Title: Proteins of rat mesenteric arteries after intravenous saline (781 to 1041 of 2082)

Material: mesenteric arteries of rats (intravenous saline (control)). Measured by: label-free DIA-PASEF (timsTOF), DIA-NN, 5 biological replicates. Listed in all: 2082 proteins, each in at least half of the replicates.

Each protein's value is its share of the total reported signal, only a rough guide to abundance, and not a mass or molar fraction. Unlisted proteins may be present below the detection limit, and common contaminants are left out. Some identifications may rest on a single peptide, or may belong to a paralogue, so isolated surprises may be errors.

Got1 (Aspartate aminotransferase, cytoplasmic): 0.028%; Calr (Calreticulin): 0.028%, seen in 4 of 5; Uso1 (General vesicular transport factor p115): 0.028%; Kank1: 0.028%; Dpp7 (Dipeptidyl peptidase 2): 0.028%, seen in 4 of 5; Acot2 (Acyl-coenzyme A thioesterase 2, mitochondrial): 0.028%; Ilf3 (Interleukin enhancer-binding factor 3): 0.028%; Anxa5 (Annexin A5): 0.028%; Spp2 (Secreted phosphoprotein 24): 0.028%; Hnrnpab: 0.028%; Sgta (Small glutamine-rich tetratricopeptide repeat-containing protein alpha): 0.028%; Gnao1 (Guanine nucleotide-binding protein G(o) subunit alpha): 0.028%; Agrn (Agrin): 0.028%; Cct7: 0.028%; G3bp1: 0.028%, seen in 4 of 5; Fhl5 (Four and a half LIM domains protein 5): 0.027%; Lrrc47: 0.027%; Hsd17b10 (3-hydroxyacyl-CoA dehydrogenase type-2): 0.027%; Prelp (Prolargin): 0.027%; Pdhb (Pyruvate dehydrogenase E1 component subunit beta, mitochondrial): 0.027%; Cacybp (Calcyclin-binding protein): 0.027%; Lta4h (Leukotriene A-4 hydrolase): 0.027%; Arpc2 (Actin-related protein 2/3 complex subunit 2): 0.027%; Glg1 (Golgi apparatus protein 1): 0.027%.
Rbm8a (RNA-binding protein 8A): 0.027%; Hnrnpk (Heterogeneous nuclear ribonucleoprotein K): 0.027%; Nudt9 (ADP-ribose pyrophosphatase, mitochondrial): 0.027%; Dctn2 (Dynactin subunit 2): 0.027%; Rarres2: 0.027%, seen in 4 of 5; Fkbp8 (Peptidyl-prolyl cis-trans isomerase FKBP8): 0.027%; Lonp1 (Lon protease homolog, mitochondrial): 0.027%; Gstm1 (Glutathione S-transferase Mu 1): 0.027%; Scg2 (Secretogranin-2): 0.027%; Apoa2 (Apolipoprotein A-II): 0.027%; Plin1 (Perilipin-1): 0.027%; Sod3 (Extracellular superoxide dismutase [Cu-Zn]): 0.027%; Ptms (Parathymosin): 0.027%, seen in 4 of 5; F11r (Junctional adhesion molecule A): 0.027%; G6pdx (Glucose-6-phosphate 1-dehydrogenase): 0.027%; Cct5 (T-complex protein 1 subunit epsilon): 0.027%; Picalm (Phosphatidylinositol-binding clathrin assembly protein): 0.026%, seen in 4 of 5; Pck2: 0.026%; Pitpnb (Phosphatidylinositol transfer protein beta isoform): 0.026%; Ncln (BOS complex subunit NCLN): 0.026%; Pygm (Glycogen phosphorylase, muscle form): 0.026%; Trip10 (Cdc42-interacting protein 4): 0.026%; Rock1 (Rho-associated protein kinase 1): 0.026%; Myh11 (Myosin-11): 0.026%.
Kars1 (Lysine--tRNA ligase): 0.026%; Stt3a: 0.026%, seen in 4 of 5; Txndc17: 0.026%; Slc25a12 (Electrogenic aspartate/glutamate antiporter SLC25A12, mitochondrial): 0.026%; Idh1 (Isocitrate dehydrogenase [NADP] cytoplasmic): 0.026%; Kpnb1 (Importin subunit beta-1): 0.026%; Ca1 (Carbonic anhydrase 1): 0.026%; F12 (Coagulation factor XII): 0.026%; Ndrg2 (Protein NDRG2): 0.026%, seen in 4 of 5; Pxdn: 0.026%, seen in 4 of 5; Memo1 (Protein MEMO1): 0.026%; Aldh4a1 (Delta-1-pyrroline-5-carboxylate dehydrogenase, mitochondrial): 0.026%; Nhlrc2: 0.026%; F2 (Prothrombin): 0.026%; ENSRNOG00000048425: 0.026%; Ctbp1 (C-terminal-binding protein 1): 0.025%; Skiv2l: 0.025%; Plaa (Phospholipase A-2-activating protein): 0.025%, seen in 4 of 5; Chl1: 0.025%; Khsrp (Far upstream element-binding protein 2): 0.025%; Psma7 (Proteasome subunit alpha type-7): 0.025%; Apoa4 (Apolipoprotein A-IV): 0.025%; Arcn1 (Coatomer subunit delta): 0.025%; Gcdh: 0.025%.
Cnpy4: 0.025%; Mxra8 (Matrix remodeling-associated protein 8): 0.025%; Map1a (Microtubule-associated protein 1A): 0.025%; Hibch (3-hydroxyisobutyryl-CoA hydrolase, mitochondrial): 0.025%, seen in 4 of 5; Arhgef2 (Rho guanine nucleotide exchange factor 2): 0.025%, seen in 4 of 5; Ptk2 (Focal adhesion kinase 1): 0.025%; Exoc5 (Exocyst complex component 5): 0.025%, seen in 4 of 5; Hspb6 (Heat shock protein beta-6): 0.025%; Snd1 (Staphylococcal nuclease domain-containing protein 1): 0.025%; Eif3a (Eukaryotic translation initiation factor 3 subunit A): 0.025%; Igfbp7: 0.025%; Sorbs3: 0.025%; Myef2: 0.025%; Ca2 (Carbonic anhydrase 2): 0.025%; Macrod1 (ADP-ribose glycohydrolase MACROD1): 0.025%; Actbl2: 0.024%, seen in 4 of 5; Col12a1 (Collagen alpha-1(XII) chain): 0.024%; Echdc2: 0.024%; Ctnnb1 (Catenin beta-1): 0.024%; Gnaq (Guanine nucleotide-binding protein G(q) subunit alpha): 0.024%; Cd151 (CD151 antigen): 0.024%; Aspn: 0.024%; Ciapin1 (Anamorsin): 0.024%; Camk2g (Calcium/calmodulin-dependent protein kinase type II subunit gamma): 0.024%.
Impa1 (Inositol monophosphatase 1): 0.024%; Dpysl5 (Dihydropyrimidinase-related protein 5): 0.024%, seen in 4 of 5; Pdlim4 (PDZ and LIM domain protein 4): 0.024%; Nit1 (Deaminated glutathione amidase): 0.024%; Fah (Fumarylacetoacetase): 0.024%; Serpinf1: 0.024%; RGD1311703 (Small acidic protein): 0.024%; Slc9a3r1: 0.024%, seen in 4 of 5; Stim1 (Stromal interaction molecule 1): 0.024%; Cmc2: 0.024%; Itih4: 0.024%; Tom1l2: 0.024%; Sdhb (Succinate dehydrogenase [ubiquinone] iron-sulfur subunit, mitochondrial): 0.024%; Itgav: 0.024%; Ufl1 (E3 UFM1-protein ligase 1): 0.024%, seen in 4 of 5; RGD1559896: 0.024%; Sh3gl1 (Endophilin-A2): 0.024%; Ccs (Copper chaperone for superoxide dismutase): 0.024%; Pfkl (ATP-dependent 6-phosphofructokinase, liver type): 0.024%; Cd2ap (CD2-associated protein): 0.023%; Ywhaq (14-3-3 protein theta): 0.023%; Psmd4: 0.023%; Unc45a (Protein unc-45 homolog A): 0.023%; Blvrb: 0.023%.
Fgg (Fibrinogen gamma chain): 0.023%; Acad9 (Complex I assembly factor ACAD9, mitochondrial): 0.023%, seen in 4 of 5; Ikbip (Inhibitor of nuclear factor kappa-B kinase-interacting protein): 0.023%; Atp5mg (ATP synthase F(0) complex subunit g, mitochondrial): 0.023%; Glrx3 (Glutaredoxin-3): 0.023%, seen in 4 of 5; Mrc2 (C-type mannose receptor 2): 0.023%; Epb41: 0.023%; Rab7a (Ras-related protein Rab-7a): 0.023%; Ppif (Peptidyl-prolyl cis-trans isomerase F, mitochondrial): 0.023%; Ugp2: 0.023%; Hadhb (Trifunctional enzyme subunit beta, mitochondrial): 0.023%; Tnks1bp1: 0.023%; Nedd8 (Ubiquitin-like protein NEDD8): 0.023%, seen in 3 of 5; Sec16a: 0.023%; Ntn1 (Netrin-1): 0.023%, seen in 4 of 5; Arhgef10: 0.022%; Smoc1: 0.022%; Aox1 (Aldehyde oxidase 1): 0.022%; Pros1 (Vitamin K-dependent protein S): 0.022%; Fkbp9 (Peptidyl-prolyl cis-trans isomerase FKBP9): 0.022%; Vapb (Vesicle-associated membrane protein-associated protein B): 0.022%; Gyg1 (Glycogenin-1): 0.022%, seen in 4 of 5; Mapt (Microtubule-associated protein tau): 0.022%; Hdgf (Hepatoma-derived growth factor): 0.022%, seen in 4 of 5.
Bin1 (Myc box-dependent-interacting protein 1): 0.022%, seen in 4 of 5; Ncam1 (Neural cell adhesion molecule 1): 0.022%, seen in 4 of 5; Fubp1 (Far upstream element-binding protein 1): 0.022%; Pcca (Propionyl-CoA carboxylase alpha chain, mitochondrial): 0.022%; Otub1 (Ubiquitin thioesterase OTUB1): 0.022%; Efemp2: 0.022%; Capn1 (Calpain-1 catalytic subunit): 0.022%, seen in 4 of 5; Lmnb2: 0.022%; Ruvbl2: 0.022%; Ptgfrn (Prostaglandin F2 receptor negative regulator): 0.022%; Mapre3 (Microtubule-associated protein RP/EB family member 3): 0.022%; Sh3bgrl: 0.021%; Thrap3 (Thyroid hormone receptor-associated protein 3): 0.021%; Pdcd6ip (Programmed cell death 6-interacting protein): 0.021%; Gpc6: 0.021%; Igg-2a (Ig gamma-2A chain C region): 0.021%; Eif4a2 (Eukaryotic initiation factor 4A-II): 0.021%, seen in 4 of 5; Dars1 (Aspartate--tRNA ligase, cytoplasmic): 0.021%, seen in 4 of 5; Czib (CXXC motif containing zinc binding protein): 0.021%; Tmx3: 0.021%; Nudcd2 (NudC domain-containing protein 2): 0.021%; Mthfd1 (C-1-tetrahydrofolate synthase, cytoplasmic): 0.021%; Atp1a2 (Sodium/potassium-transporting ATPase subunit alpha-2): 0.021%, seen in 4 of 5; Enah: 0.021%, seen in 4 of 5.
Strn3 (Striatin-3): 0.021%; Git2 (ARF GTPase-activating protein GIT2): 0.021%; Psma4 (Proteasome subunit alpha type-4): 0.021%; Acsf2 (Medium-chain acyl-CoA ligase ACSF2, mitochondrial): 0.021%; Sccpdh (Saccharopine dehydrogenase-like oxidoreductase): 0.021%; Abcb10: 0.021%; Sf3a1: 0.021%; Acaca (Acetyl-CoA carboxylase 1): 0.021%; Cct2 (T-complex protein 1 subunit beta): 0.021%; Adcy5 (Adenylate cyclase type 5): 0.021%; Sec31a (Protein transport protein Sec31A): 0.021%, seen in 4 of 5; Niban2 (Protein Niban 2): 0.021%; Acot9: 0.021%; Sfpq: 0.021%; ENSRNOG00000018923: 0.021%; Uqcrb: 0.021%, seen in 4 of 5; Azgp1 (Zinc-alpha-2-glycoprotein): 0.021%; Xpnpep1 (Xaa-Pro aminopeptidase 1): 0.021%, seen in 4 of 5; Cops8 (COP9 signalosome complex subunit 8): 0.021%; Stam2 (Signal transducing adapter molecule 2): 0.021%; Ehd1 (EH domain-containing protein 1): 0.021%; Ubr4 (E3 ubiquitin-protein ligase UBR4): 0.021%, seen in 4 of 5; Arpc4: 0.021%; Myof: 0.02%, seen in 4 of 5.
Opa1 (Dynamin-like GTPase OPA1, mitochondrial): 0.02%, seen in 4 of 5; Dtd2: 0.02%; Vps29 (Vacuolar protein sorting-associated protein 29): 0.02%; Clip1 (CAP-Gly domain-containing linker protein 1): 0.02%; Itga5: 0.02%, seen in 4 of 5; Stxbp1 (Syntaxin-binding protein 1): 0.02%; Fhl3: 0.02%; Itga3: 0.02%; Phgdh (D-3-phosphoglycerate dehydrogenase): 0.02%; Pdcd5: 0.02%; Apex1 (DNA repair nuclease/redox regulator APEX1): 0.02%; Ric8a (Chaperone Ric-8A): 0.02%; Ppfibp1: 0.02%, seen in 4 of 5; Rab10 (Ras-related protein Rab-10): 0.02%; Epm2aip1: 0.02%; Rnf114 (E3 ubiquitin-protein ligase RNF114): 0.02%; Exoc4 (Exocyst complex component 4): 0.02%; Chmp2a: 0.02%; Cps1 (Carbamoyl-phosphate synthase [ammonia], mitochondrial): 0.02%; Gbe1: 0.02%, seen in 4 of 5; Cpne1 (Copine-1): 0.02%, seen in 4 of 5; Enpp3 (Ectonucleotide pyrophosphatase/phosphodiesterase family member 3): 0.02%; Ubqln1 (Ubiquilin-1): 0.02%; Tsta3: 0.02%.
Mtfr1l (Mitochondrial fission regulator 1-like): 0.02%; Dlg1 (Disks large homolog 1): 0.02%; Pitrm1: 0.02%; Vps4a (Vacuolar protein sorting-associated protein 4A): 0.02%; Septin2 (Septin-2): 0.02%; Rpl7 (Large ribosomal subunit protein uL30): 0.02%; Hnrnpul2: 0.02%; F13b: 0.02%, seen in 3 of 5; Atp5me (ATP synthase F(0) complex subunit e, mitochondrial): 0.02%; Sfxn1 (Sideroflexin-1): 0.02%; Ddx1 (ATP-dependent RNA helicase DDX1): 0.02%; Hras (GTPase HRas): 0.02%; Arfgap3 (ADP-ribosylation factor GTPase-activating protein 3): 0.02%; Stil: 0.02%; Vars1 (Valine--tRNA ligase): 0.02%; Ppp6c (Serine/threonine-protein phosphatase 6 catalytic subunit): 0.02%; Ank1: 0.02%; Gpx7: 0.02%; Grn (Progranulin): 0.02%; Sparcl1 (SPARC-like protein 1): 0.02%; Crip2 (Cysteine-rich protein 2): 0.02%, seen in 4 of 5; Pdgfrb (Platelet-derived growth factor receptor beta): 0.02%; Numb (Protein numb homolog): 0.02%; Ubr3: 0.02%.
Flot1 (Flotillin-1): 0.019%, seen in 4 of 5; Bag3: 0.019%; Gsta1 (Glutathione S-transferase alpha-1): 0.019%; Sacm1l (Phosphatidylinositol-3-phosphatase SAC1): 0.019%, seen in 4 of 5; RGD:1359663: 0.019%; Dmpk: 0.019%; Ralgapa1 (Ral GTPase-activating protein subunit alpha-1): 0.019%; Pecam1 (Platelet endothelial cell adhesion molecule): 0.019%; Actr1a (Alpha-centractin): 0.019%; Acadvl (Very long-chain specific acyl-CoA dehydrogenase, mitochondrial): 0.019%; Brk1: 0.019%; Irgq: 0.019%; Egfr: 0.019%; Tmem245 (Transmembrane protein 245): 0.019%; Hnrnpul1: 0.019%, seen in 4 of 5; Gstt3: 0.019%; Eif3j (Eukaryotic translation initiation factor 3 subunit J): 0.019%; Tpt1 (Translationally-controlled tumor protein): 0.019%; Arap1: 0.019%, seen in 4 of 5; Tppp (Tubulin polymerization-promoting protein): 0.019%; Cnn2: 0.019%.